Glycine dehydrogenase (decarboxylating) 1 (gcvP1) in Pseudomonas putida [Q88P65]

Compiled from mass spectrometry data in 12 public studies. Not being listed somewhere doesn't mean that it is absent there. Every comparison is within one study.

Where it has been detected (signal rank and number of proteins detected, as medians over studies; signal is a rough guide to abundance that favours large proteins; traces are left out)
cultured cells: no. 630 of 2100 (12 studies, middle half 370 to 1100)

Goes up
Pseudomonas putida KT2440 cells in early exponential growth; 0.2 mM NaF vs no NaF in crcB deletion: 2.8× (n=3)
Pseudomonas putida KT2440 cells; 50 uM PQQ vs DMSO, start-phase culture: 1.5× (n=4)
genome-reduced Pseudomonas putida KT2440 SEM1.4 cells grown on acetate minimal medium; acetate-evolved clone vs parental strain, both grown in 100 mM acetate: 1.7× (n=4)
genome-reduced Pseudomonas putida KT2440 SEM1.4 cells grown on acetate minimal medium; gacA E197K and fabB L77P double mutant vs parental strain, both grown in 100 mM acetate: 1.7× (n=4)

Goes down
Pseudomonas putida KT2440 strain HGL0496 cultured in M9 glucose medium; isoprenol vs no isoprenol: 10× (n=3)
Pseudomonas putida KT2440 strain HGL0500 cultured in M9 glucose medium; isoprenol vs no isoprenol: 4.6× (n=3)
Pseudomonas putida KT2440 strain HGL0638 cultured in M9 glucose medium; isoprenol vs no isoprenol: 1.7× (n=3)
cells of engineered Pseudomonas putida KT2440 strains; evolved strain LSM1 vs parental strain JE3692, both in glucose minimal medium: 1.8× (n=4)
cells of engineered Pseudomonas putida KT2440 strains; evolved strain LSM1 vs parental strain JE3692, both in high sugar mixture medium: 2.7× (n=4)
Pseudomonas putida KT2440 engineered strain 2595; 24 h vs 8 h in deepwell plates: quantified only in deepwell 8 h (n=3)
Pseudomonas putida KT2440 engineered strain 2595; 48 h vs 8 h in deepwell plates: quantified only in deepwell 8 h (n=3)
Pseudomonas putida KT2440 engineered strain 2595; 48 h vs 8 h in tubes: quantified only in tube 8 h (n=3)
Pseudomonas putida KT2440 isoprenol-producing CRISPRi strains; CRISPRi of PP_0812, PP_0815 vs control strain: 2.9× (n=3)
Pseudomonas putida KT2440 isoprenol-producing CRISPRi strains; CRISPRi of PP_0812, PP_1769 vs control strain: 7.8× (n=3)
Pseudomonas putida KT2440 isoprenol-producing CRISPRi strains; CRISPRi of PP_0813, PP_0815, PP_1317 vs control strain: 7.4× (n=3)
Pseudomonas putida KT2440 CRISPRi strains engineered for isoprenol production; CRISPRi PP_0368+PP_0437 vs control strain: 1.8× (n=3)
Pseudomonas putida KT2440 CRISPRi strains engineered for isoprenol production; CRISPRi PP_0368+PP_0528+PP_0812 vs control strain: 4.3× (n=3)
Pseudomonas putida KT2440 CRISPRi strains engineered for isoprenol production; CRISPRi PP_0368+PP_0751+PP_0812+PP_0815 vs control strain: 6.6× (n=3)
Pseudomonas putida KT2440 CRISPRi strains engineered for isoprenol production; CRISPRi PP_0368+PP_0751+PP_0812 vs control strain: 3.6× (n=3); this study has 17 more such comparisons
rhamnolipid-producing Pseudomonas putida JAG1 (KT2440 derivative) cells grown in M9 mineral medium; acetate vs glucose as sole carbon source: 1.6× (n=5)